Proteome of seedling leaves from an osmotic-tolerant popcorn maize inbred line (Zea mays) under control conditions (rows 1–370 of 1480)

Leaf (shoot) tissue was harvested from seven-day-old seedlings of popcorn maize inbred line 1824-2, which was selected for tolerating PEG-induced osmotic stress during germination and seedling establishment. These seedlings were grown without PEG and serve as the unstressed reference for this line. Proteins were extracted from whole shoot tissue and quantified by label-free mass spectrometry.

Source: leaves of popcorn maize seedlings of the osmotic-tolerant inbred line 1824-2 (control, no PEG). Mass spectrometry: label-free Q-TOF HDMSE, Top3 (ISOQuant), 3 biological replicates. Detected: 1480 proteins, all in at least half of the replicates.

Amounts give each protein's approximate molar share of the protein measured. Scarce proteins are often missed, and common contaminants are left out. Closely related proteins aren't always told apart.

ATP synthase subunit beta, chloroplastic (atpB): 0.83%; Fructokinase-2 (FRK2): 0.69%; Malate dehydrogenase, cytoplasmic (Q08062): 0.6%; Phosphoglycerate kinase (LOC100274579): 0.6%; ATP synthase subunit alpha, chloroplastic (atpA): 0.59%; Adenosine kinase (ZEAMMB73_Zm00001d017271): 0.59%; 4-hydroxy-7-methoxy-3-oxo-3,4-dihydro-2H-1,4-benzoxazin-2-yl glucosidebeta-D-glucosidase (LOC542414): 0.57%; NADPH-protochlorophyllide oxidoreductase (pcr1): 0.56%; Ribulose bisphosphate carboxylase large chain (rbcL): 0.56%; 5-methyltetrahydropteroyltriglutamate--homocysteine S-methyltransferase (LOC541942): 0.54%; Histone H4 (H4C7): 0.54%; Herbicide safener binding protein (SBP1): 0.52%; Adenosylhomocysteinase (LOC100282150): 0.51%; Profilin-4 (PRO4): 0.5%; Lipoxygenase (LOX): 0.48%; Enolase 1 (ENO1): 0.47%; ATP synthase subunit beta (A0A804QMV1): 0.47%; Lipoxygenase (LOX10): 0.46%; Agglutinin domain-containing protein (LOC100194135): 0.45%; DIMBOA UDP-glucosyltransferase BX9 (BX9): 0.44%; Fructose-bisphosphate aldolase (LOC542261): 0.42%; Sucrose synthase 2 (SUS1): 0.42%; Oxygen evolving complex 33kDa subunit (ZEAMMB73_Zm00001d036535): 0.42%; chitinase (A0A804PV51): 0.4%; GDSL esterase/lipase (LOC100191178): 0.39%; Polyamine oxidase1 (ZEAMMB73_Zm00001d024281): 0.38%; ADP-ribosylation factor (LOC732812): 0.37%.
Lipoxygenase (lox2): 0.37%; Peptidyl-prolyl cis-trans isomerase (LOC103627222): 0.36%; Germin-like protein (glp1): 0.36%; Tubulin alpha chain (LOC100381303): 0.36%; UTP--glucose-1-phosphate uridylyltransferase (LOC100191846): 0.36%; Aspartyl protease AED3 (LOC100192462): 0.35%; Phosphoglycerate kinase (ZEAMMB73_Zm00001d038579): 0.34%; Chlorophyll a-b binding protein_ chloroplastic (A0A804QEM1): 0.34%; Uncharacterized protein (A0A804UF37): 0.33%; Uncharacterized protein (LOC103639924): 0.33%; Phytase (PHYT): 0.33%; glutamate-1-semialdehyde 2_1-aminomutase (ZEAMMB73_Zm00001d038547): 0.32%; Lipoxygenase (LOX6): 0.32%; Subtilisin-chymotrypsin inhibitor CI-1B (LOC100280933): 0.32%; Hydroxyproline-rich glycoprotein family protein (LOC100274379): 0.31%; 4-hydroxy-7-methoxy-3-oxo-3,4-dihydro-2H-1,4-benzoxazin-2-yl glucoside beta-D-glucosidase 2, chloroplastic (GLU2): 0.31%; phosphopyruvate hydratase (ZEAMMB73_Zm00001d030373): 0.31%; 60S acidic ribosomal protein P0 (ZEAMMB73_Zm00001d035201): 0.31%; Vacuolar proton pump subunit B (LOC100286306): 0.3%; RuBisCO large subunit-binding protein subunit alpha_ chloroplastic (LOC103630297): 0.3%; Chaperonin 60 subunit beta 2 chloroplastic (ZEAMMB73_Zm00001d035937): 0.3%; Ribulose bisphosphate carboxylase small subunit, chloroplastic (RBCS): 0.3%; pyruvate_ phosphate dikinase (ZEAMMB73_Zm00001d038163): 0.3%; Elongation factor 2 (LOC103644298): 0.3%; Actin-7 (LOC100191561): 0.3%; malate dehydrogenase (NADP(+)) (ZEAMMB73_Zm00001d031899): 0.3%; 14-3-3-like protein GF14-6 (GRF1): 0.29%.
Chlorophyll a-b binding protein_ chloroplastic (A0A804M0C2): 0.29%; Serine hydroxymethyltransferase (ZEAMMB73_Zm00001d049234): 0.29%; Heat shock 70 kDa protein 3 (LOC103650526): 0.29%; Glyceraldehyde-3-phosphate dehydrogenase A, chloroplastic (GAPA): 0.28%; DIMBOA UDP-glucosyltransferase BX8 (Bx8): 0.28%; glutathione transferase (LOC542631): 0.28%; Transketolase, chloroplastic (Q7SIC9): 0.28%; UDP-glucose 6-dehydrogenase (LOC100282847): 0.28%; Natterin-4 (ZEAMMB73_Zm00001d004342): 0.28%; Ketol-acid reductoisomerase (ZEAMMB73_Zm00001d009638): 0.28%; Photosystem II CP43 reaction center protein (psbC): 0.27%; Heat shock 70 kDa protein 6 chloroplastic (ZEAMMB73_Zm00001d033591): 0.27%; HSP protein (HSP90-2): 0.27%; ADP,ATP carrier protein 2, mitochondrial (ANT2): 0.27%; TRIBOA-glucoside O-methyltransferase BX7 (BX7): 0.26%; 60S ribosomal protein L12 (LOC100282351): 0.26%; Guanine nucleotide-binding protein beta subunit-like protein (LOC100280585): 0.26%; Heat shock protein 90-2 (LOC103647533): 0.26%; Clathrin heavy chain (ZEAMMB73_Zm00001d044614): 0.26%; Triacylglycerol lipase-like 1 (LOC100277743): 0.26%; Elongation factor 1-alpha (EF1-A): 0.26%; Nucleoside diphosphate kinase 1 (ndpk1): 0.26%; Chlorophyll a-b binding protein_ chloroplastic (LOC100274453): 0.26%; Elongation factor Tu (LOC100284040): 0.26%; L-ascorbate peroxidase (LOC100285887): 0.26%; Tubulin beta chain (LOC100272336): 0.25%; Triosephosphate isomerase, cytosolic (P12863): 0.25%.
FAD/NAD(P)-binding oxidoreductase (LOC100282665): 0.25%; glutathione transferase (ZEAMMB73_Zm00001d012675): 0.25%; Probable UDP-arabinopyranose mutase 1 (UPTG): 0.25%; Cytochrome P450 CYP74A19 (ZEAMMB73_Zm00001d028282): 0.25%; Superoxide dismutase [Cu-Zn] 4A (SODCC.3): 0.25%; thioredoxin-dependent peroxiredoxin (LOC100217217): 0.25%; 40S ribosomal protein S8 (LOC542341): 0.25%; Caffeic acid 3-O-methyltransferase (COMT): 0.24%; Translationally-controlled tumor protein homolog (TCTP): 0.24%; 40S ribosomal protein S27 (LOC542617): 0.24%; Dihydroflavonol-4-reductase (LOC100284846): 0.24%; Putative alcohol dehydrogenase superfamily protein (ZEAMMB73_Zm00001d008377): 0.24%; Photosystem II subunit PsbS1 (LOC542126): 0.23%; Delta-aminolevulinic acid dehydratase (ZEAMMB73_Zm00001d014715): 0.23%; GTP-binding protein YPTM2 (YPTM2): 0.23%; Histone H2B.1 (P30755): 0.23%; Small ribosomal subunit protein uS2 (LOC100282918): 0.23%; Lactoylglutathione lyase (LOC542115): 0.23%; Elongation factor gamma1 (ZEAMMB73_Zm00001d036959): 0.23%; 23 kDa subunit of oxygen evolving system of photosystem II (LOC107648855): 0.23%; Photosystem I P700 chlorophyll a apoprotein A2 (psaB): 0.23%; Peptidase A1 domain-containing protein (B4FRC6): 0.23%; Dirigent protein (LOC100282063): 0.23%; Glyceraldehyde-3-phosphate dehydrogenase (LOC542290): 0.22%; Chlorophyll a-b binding protein_ chloroplastic (Lhcb4*1): 0.22%; V-type proton ATPase catalytic subunit A (P49087): 0.22%; Glutaredoxin-dependent peroxiredoxin (ZEAMMB73_Zm00001d046682): 0.22%.
RNA helicase (LOC542348): 0.22%; Methylenetetrahydrofolate reductase (NADH) 1 (Q9SE94): 0.22%; Thioredoxin reductase (LOC100284045): 0.22%; Glutathione S-transferase 4 (GST4): 0.21%; Glyceraldehyde-3-phosphate dehydrogenase (LOC542333): 0.21%; Hydroxyproline-rich glycoprotein family protein (LOC100275372): 0.21%; Fructose-bisphosphate aldolase (LOC100273196): 0.21%; Legumin-like protein (cl2-1): 0.21%; Glyceraldehyde-3-phosphate dehydrogenase (LOC542718): 0.21%; Heat shock 70 kDa protein 6 chloroplastic (ZEAMMB73_Zm00001d041119): 0.2%; Peptidyl-prolyl cis-trans isomerase (ZEAMMB73_Zm00001d035761): 0.2%; VWFA domain-containing protein (LOC100284967): 0.2%; Tubulin alpha chain (LOC542395): 0.2%; Ribosomal protein L19 (LOC100282430): 0.2%; cinnamyl-alcohol dehydrogenase (LOC100273263): 0.19%; Tubulin beta-7 chain (TUBB7): 0.19%; Triosephosphate isomerase (LOC100191222): 0.19%; Photosystem I iron-sulfur center (psaC): 0.19%; Phosphoenolpyruvate carboxylase 1 (PEP1): 0.19%; Benzoxazinone synthesis5 (LOC103652726): 0.19%; 23 kDa subunit of oxygen evolving system of photosystem II (A0A804Q515): 0.19%; Mg-protoporphyrin IX chelatase (LOC732841): 0.19%; RuBisCO large subunit-binding protein subunit alpha (LOC100281701): 0.19%; Glycolate oxidase 1 (GO1): 0.19%; Phenylalanine/tyrosine ammonia-lyase (PAL1): 0.18%; 40S ribosomal protein S12 (LOC100193804): 0.18%; Photosystem II protein D1 (A0A804PMY3): 0.18%.
Elongation factor 1-beta (ZEAMMB73_Zm00001d022513): 0.18%; 60S ribosomal protein L3 (LOC101027258): 0.18%; Cysteine synthase (P80608): 0.18%; Tubulin beta chain (LOC542417): 0.18%; geranylgeranyl diphosphate reductase (LOC100283007): 0.18%; Fructokinase-1 (FRK1): 0.18%; Zinc finger (C3HC4-type RING finger) family protein (ZEAMMB73_Zm00001d024014): 0.18%; pyridoxal 5'-phosphate synthase (glutamine hydrolyzing) (ZEAMMB73_Zm00001d018633): 0.18%; Photosystem II CP47 reaction center protein (psbB): 0.18%; Pyruvate dehydrogenase E1 component subunit beta (LOC542607): 0.18%; 60S ribosomal protein L27a-2 (LOC100285257): 0.17%; Leucine aminopeptidase 2 chloroplastic (ZEAMMB73_Zm00001d018370): 0.17%; 60S ribosomal protein L2 (LOC100191681): 0.17%; Actin-7 (LOC100304239): 0.17%; Fructose-bisphosphate aldolase (LOC100272913): 0.17%; Ubiquitin-ribosomal protein eS31 fusion protein (UBF9): 0.17%; Large ribosomal subunit protein uL15/eL18 domain-containing protein (LOC100194344): 0.17%; Eukaryotic translation initiation factor 5A (TIF5A): 0.17%; Glyceraldehyde-3-phosphate dehydrogenase 1, cytosolic (GAPC1): 0.17%; Triosephosphate isomerase_ cytosolic (A0A804QKB1): 0.17%; Peptidyl-prolyl cis-trans isomerase (LOC103653580): 0.17%; T-complex protein 1 subunit alpha (LOC100283716): 0.17%; Elongation factor 1-beta (LOC100282885): 0.17%; Phosphoserine aminotransferase (LOC100284817): 0.16%; Enoyl-[acyl-carrier-protein] reductase (LOC100192829): 0.16%; GTP-binding nuclear protein (LOC100282843): 0.16%; Jasmonate-induced protein (ZEAMMB73_Zm00001d041663): 0.16%.
Putative WD40-like beta propeller repeat family protein (LOC103641407): 0.16%; Photosystem II D2 protein (psbD_1): 0.16%; Phosphoglycerate kinase (LOC103635817): 0.16%; Patatin (ZEAMMB73_Zm00001d007604): 0.16%; OSJNBa0024J22.14-like protein (ZEAMMB73_Zm00001d041657): 0.16%; O-methyltransferase ZRP4 (LOC100284287): 0.16%; V-type proton ATPase catalytic subunit A (LOC103626681): 0.16%; Chlorophyll a-b binding protein_ chloroplastic (LOC542320): 0.16%; Small ribosomal subunit protein eS1 (LOC100273118): 0.16%; thioredoxin-dependent peroxiredoxin (A0A804NRX6): 0.15%; Aquaporin PIP2-2 (PIP2-2): 0.15%; ATP synthase subunit gamma, chloroplastic (P0C1M0): 0.15%; Chlorophyll a-b binding protein_ chloroplastic (LOC542321): 0.15%; 6-phosphogluconate dehydrogenase_ decarboxylating (LOC541699): 0.15%; Calreticulin (CRT): 0.15%; Uncharacterized protein (LOC100279982): 0.15%; beta-glucosidase (LOC100191390): 0.15%; Tr-type G domain-containing protein (LOC100037748): 0.15%; Cold shock protein 2 (LOC100857032): 0.15%; Cytochrome f (petA): 0.15%; Photosystem I reaction center subunit III (LOC103625835): 0.15%; 60S ribosomal protein L30 (LOC100285769): 0.15%; Catalase isozyme 3 (CAT3): 0.14%; Proteasome subunit alpha type (LOC100282706): 0.14%; Chaperonin CPN60-1, mitochondrial (CPN60I): 0.14%; Photosystem I reaction center subunit psaK, chloroplastic (LOC100286020): 0.14%; NADPH-protochlorophyllide oxidoreductase (LOC100381341): 0.14%.
Peroxisomal isocitrate dehydrogenase (ZEAMMB73_Zm00001d021770): 0.14%; Nucleic acid-binding protein (NBP): 0.14%; S1 motif domain-containing protein (LOC100283777): 0.14%; 60S ribosomal protein L10-3 (LOC542298): 0.14%; Chaperonin 60 subunit beta 2 chloroplastic (LOC542185): 0.14%; Nascent polypeptide-associated complex alpha subunit-like protein (ZEAMMB73_Zm00001d047477): 0.14%; Fe2OG dioxygenase domain-containing protein (LOC100282831): 0.14%; Aldolase-type TIM barrel family protein (ZEAMMB73_Zm00001d042282): 0.14%; Aconitate hydratase (LOC100216599): 0.14%; Small ribosomal subunit protein uS10 domain-containing protein (LOC100194044): 0.13%; ATP citrate synthase (LOC103635086): 0.13%; Proteasome subunit beta (LOC100286342): 0.13%; Pectinesterase (LOC100280285): 0.13%; S-adenosylmethionine synthase (LOC100191838): 0.13%; Large ribosomal subunit protein uL14c (rpl14): 0.13%; Mitochondrial phosphate carrier protein 3_ mitochondrial (LOC541617): 0.13%; Fasciclin-like arabinogalactan protein 2 (LOC100280729): 0.13%; 60S ribosomal protein L11 (LOC100193696): 0.13%; Large ribosomal subunit protein uL4 C-terminal domain-containing protein (LOC100280657): 0.13%; Luminal-binding protein 5 (LOC732808): 0.13%; 60S ribosomal protein L18a (LOC100283101): 0.13%; Ribosomal protein L15 (LOC100284349): 0.13%; RRM domain-containing protein (LOC100282806): 0.13%; DIBOA-glucoside dioxygenase BX6 (BX6): 0.13%; 60S ribosomal protein L4-1 (LOC100191314): 0.13%; phosphoglycerate mutase (2_3-diphosphoglycerate-independent) (A0A804MZR1): 0.12%; Restorer of fertility2 (LOC732806): 0.12%.
60S acidic ribosomal protein P0 (LOC100273601): 0.12%; Sucrose synthase 1 (SH-1): 0.12%; Heat shock 70 kDa protein 5 (LOC100272911): 0.12%; Isochorismate synthase 1 (B4FT85): 0.12%; 14-3-3 domain-containing protein (A0A804LUD0): 0.12%; Tr-type G domain-containing protein (LOC542555): 0.12%; Malate dehydrogenase (LOC100273428): 0.12%; glutathione transferase (LOC541990): 0.12%; H(+)-exporting diphosphatase (ZEAMMB73_Zm00001d045139): 0.12%; Eukaryotic aspartyl protease family protein (LOC100191400): 0.12%; DUF538 family protein (LOC103650536): 0.12%; Elongation factor 2 (LOC100272648): 0.12%; 6-phosphogluconate dehydrogenase_ decarboxylating (LOC541700): 0.12%; Phytase (A0A804N5U7): 0.12%; 60S ribosomal protein L11-1 (LOC100193878): 0.12%; hydroxymethylbilane synthase (LOC100191140): 0.12%; Chaperonin (LOC100191248): 0.12%; Cysteine synthase (LOC100272829): 0.12%; D-3-phosphoglycerate dehydrogenase (LOC100280688): 0.11%; Transaldolase (LOC100284080): 0.11%; peptidylprolyl isomerase (LOC100285487): 0.11%; Oxygen-evolving enhancer protein 1 (LOC100191684): 0.11%; Double Clp-N motif-containing P-loop nucleoside triphosphate hydrolase superfamily protein (ZEAMMB73_Zm00001d003894): 0.11%; 60S ribosomal protein L23 (LOC100193874): 0.11%; dihydrolipoyllysine-residue succinyltransferase (LOC100284269): 0.11%; hydroxymethylbilane synthase (LOC100284619): 0.11%; Early nodulin-like protein 16 (LOC100274039): 0.11%.
Small ribosomal subunit protein uS8c (LOC100217251): 0.11%; Chlorophyll a-b binding protein_ chloroplastic (LOC100280410): 0.11%; 60S ribosomal protein L6 (LOC100191612): 0.11%; Phosphoglucomutase, cytoplasmic 1 (P93804): 0.11%; indole-2-monooxygenase (CYP71C4): 0.11%; Pyruvate, phosphate dikinase 1, chloroplastic (PPDK1): 0.11%; Small ribosomal subunit protein eS4 (RPS4): 0.11%; 14-3-3-like protein (LOC103643291): 0.11%; LL-diaminopimelate aminotransferase (LOC100283445): 0.11%; 30S ribosomal protein S3_ chloroplastic (LOC100282772): 0.11%; Photosystem I P700 chlorophyll a apoprotein A1 (psaA): 0.11%; Co-chaperone protein p23 (LOC100282592): 0.11%; Heat shock 70 kDa protein (LOC100501536): 0.11%; 60S ribosomal protein L22-2 (LOC100192778): 0.11%; Serine/arginine-rich-splicing factor SR34 (LOC100217203): 0.11%; Elongation factor Tu (LOC100283194): 0.11%; 3-ketoacyl-CoA synthase (LOC100283031): 0.11%; Carbamoyl-phosphate synthase large chain chloroplastic (LOC103636016): 0.11%; ribulose-phosphate 3-epimerase (LOC100274365): 0.11%; Nucleoside diphosphate kinase (ZEAMMB73_Zm00001d009774): 0.11%; T-complex protein 1 subunit epsilon (LOC100282671): 0.1%; Photosystem I reaction center subunit IV A (LOC100283327): 0.1%; Chlorophyll a-b binding protein_ chloroplastic (LOC100273752): 0.1%; Malonyl CoA-acyl carrier protein transacylase (LOC100283964): 0.1%; S-adenosylmethionine synthase (LOC100194360): 0.1%; Photosystem I reaction center subunit II_ chloroplastic (LOC541791): 0.1%; 2_3-dimethylmalate lyase (LOC100277287): 0.1%.
Aconitate hydratase (LOC100281040): 0.1%; Tr-type G domain-containing protein (LOC100286309): 0.1%; L-ascorbate peroxidase (LOC542476): 0.1%; Glutamine synthetase (ZEAMMB73_Zm00001d026501): 0.099%; UDP-glucose 6-dehydrogenase (LOC100285497): 0.099%; Aquaporin PIP2-1 (LOC541888): 0.099%; Glutathione reductase (LOC100273659): 0.098%; Phenazine biosynthesis PhzC/PhzF protein (LOC100285053): 0.098%; 30S ribosomal protein S4_ chloroplastic (LOC100282862): 0.098%; Diaminopimelate decarboxylase (LOC100217223): 0.098%; 60S ribosomal protein L5-1 homolog a (LOC103650892): 0.098%; Actin-depolymerizing factor 3 (ADF3): 0.097%; Putative TCP-1/cpn60 chaperonin family protein isoform 1 (ZEAMMB73_Zm00001d054089): 0.097%; Cytochrome b6 (petB): 0.097%; Polyubiquitin 2 (LOC100282222): 0.097%; DUF642 domain-containing protein (LOC100277106): 0.096%; Long-chain-fatty-acid--CoA ligase (LOC100279270): 0.096%; 60S ribosomal protein L33-B (rpl35A): 0.096%; Cysteine protease 1 (LOC100283284): 0.095%; Chaperonin (ZEAMMB73_Zm00001d005812): 0.095%; Citrate synthase (ZEAMMB73_Zm00001d053684): 0.095%; 26S proteasome non-ATPase regulatory subunit 13 homolog A (LOC100285832): 0.095%; L-ascorbate peroxidase (LOC103639279): 0.095%; Peroxidase (LOC100283382): 0.094%; Triose phosphate isomerase5 (LOC100280823): 0.094%; 40S ribosomal protein S18 (LOC100285246): 0.094%; Chlorophyll a-b binding protein_ chloroplastic (LOC542530): 0.094%.
Protein disulfide-isomerase (PDIL1-1): 0.093%; Chlorophyll a-b binding protein_ chloroplastic (LOC542716): 0.093%; Acyltransferase (LOC100191512): 0.093%; Aminotransferase class I/classII domain-containing protein (LOC100282625): 0.093%; dihydroxy-acid dehydratase (LOC100273676): 0.092%; Pathogenesis-related protein 10 (LOC100192117): 0.092%; peptidylprolyl isomerase (LOC542519): 0.092%; Legumin-like protein (LOC100283693): 0.092%; Alpha tubulin1 (LOC100037751): 0.092%; 40S ribosomal protein S20-1 (ZEAMMB73_Zm00001d028426): 0.091%; 40S ribosomal protein S19 (LOC103639054): 0.091%; Elongation factor 1-gamma 2 (LOC100282446): 0.091%; Nana plant2 (ZEAMMB73_Zm00001d014887): 0.09%; Plasma membrane ATPase (LOC542048): 0.09%; 26S proteasome regulatory subunit RPN11 (A0A804P9V4): 0.09%; Peptidyl-prolyl cis-trans isomerase (LOC100282887): 0.09%; Nascent polypeptide-associated complex subunit beta (LOC100422791): 0.09%; Lipoxygenase (lox3): 0.09%; ATP synthase subunit gamma (ZEAMMB73_Zm00001d048091): 0.089%; Proteasome subunit alpha type (ZEAMMB73_Zm00001d012546): 0.089%; Mitochondrial dicarboxylate/tricarboxylate transporter DTC (LOC100274318): 0.089%; DANA2 (LOC542205): 0.089%; RNA helicase (LOC100284697): 0.089%; 60S ribosomal protein L14 (A0A804QCA6): 0.089%; Uroporphyrinogen decarboxylase (LOC542606): 0.089%; Peroxidase (ZEAMMB73_Zm00001d046184): 0.089%; Glutaredoxin-dependent peroxiredoxin (LOC100283392): 0.088%.
Photosystem I reaction center subunit IV A (ZEAMMB73_Zm00001d019518): 0.087%; Alcohol dehydrogenase 1 (ADH1): 0.087%; 1-phosphatidylinositol-3-phosphate 5-kinase (LOC100193462): 0.087%; Phosphoribulokinase (LOC100282845): 0.087%; Tubulin beta chain (LOC100273658): 0.086%; Rhodanese domain-containing protein (LOC100192599): 0.086%; Large ribosomal subunit protein uL2cz/uL2cy (rpl2-A): 0.086%; Peptidyl-prolyl cis-trans isomerase (LOC100283475): 0.085%; Histidine kinase/HSP90-like ATPase domain-containing protein (LOC100285108): 0.085%; Putative inactive linolenate hydroperoxide lyase (LOC542163): 0.085%; Photosystem II D2 protein (psbD): 0.084%; Proliferating cell nuclear antigen (LOC542357): 0.084%; Aldehyde dehydrogenase (LOC100281700): 0.084%; Glucose-6-phosphate isomerase (LOC100382805): 0.084%; Late embryogenesis abundant protein group 2 (LOC100191638): 0.084%; 50S ribosomal protein L12-1 (LOC100277261): 0.083%; Pyruvate kinase (A0A804M883): 0.083%; 3-N-debenzoyl-2-deoxytaxol N-benzoyltransferase (LOC100284721): 0.083%; GDP-mannose 35-epimerase (LOC100192102): 0.083%; Peroxidase (ZEAMMB73_Zm00001d002899): 0.083%; Ketol-acid reductoisomerase (LOC100193695): 0.083%; phosphoglycerate mutase (2_3-diphosphoglycerate-independent) (LOC100381658): 0.083%; monodehydroascorbate reductase (NADH) (LOC100501585): 0.083%; Anthocyanidin 3-O-glucosyltransferase (BZ1): 0.083%; Pyruvate kinase (ZEAMMB73_Zm00001d023379): 0.082%; T-complex protein 1 subunit zeta (LOC100193477): 0.082%; Alcohol dehydrogenase-like C-terminal domain-containing protein (LOC542364): 0.082%.
40S ribosomal protein S24 (LOC542641): 0.082%; Heat shock protein 90-5 chloroplastic (LOC100279992): 0.082%; Glutamate decarboxylase (LOC100191549): 0.081%; 60S ribosomal protein L13a-1 (LOC100191912): 0.081%; OSJNBb0091E11.19-like protein (LOC100279506): 0.081%; Fructose-bisphosphate aldolase (ZEAMMB73_Zm00001d040084): 0.081%; PET hydrolase-like domain-containing protein (LOC100383045): 0.08%; TRASH domain-containing protein (LOC100283762): 0.08%; NTF2 domain-containing protein (LOC103653216): 0.08%; Putative elongation factor 1-gamma 2 (LOC100381466): 0.08%; 1-Cys peroxiredoxin PER1 (PER1): 0.08%; Cell division cycle protein 48 (LOC100382880): 0.08%; Small ribosomal subunit protein uS5c (LOC103643355): 0.08%; 26S proteasome regulatory subunit RPN10 (LOC100283637): 0.08%; 40S ribosomal protein S14 (ZEAMMB73_Zm00001d046583): 0.078%; Thioredoxin domain-containing protein (A0A804NR99): 0.078%; 60S ribosomal protein L18 (LOC100192878): 0.078%; Cytochrome b5 heme-binding domain-containing protein (LOC118475686): 0.077%; Dhurrinase-like B-glucosidase (LOC100174972): 0.077%.

Chloroplast ATP synthase subunits, Rubisco, the oxygen-evolving complex and NADPH-protochlorophyllide oxidoreductase rank near the top, as expected for young, still-greening leaf tissue. Benzoxazinoid defence enzymes stand out: two beta-glucosidases that hydrolyse DIMBOA glucoside and the DIMBOA UDP-glucosyltransferase BX9. These compounds are characteristically abundant in young maize seedlings. Several lipoxygenases, which initiate jasmonate and oxylipin biosynthesis, also rank high.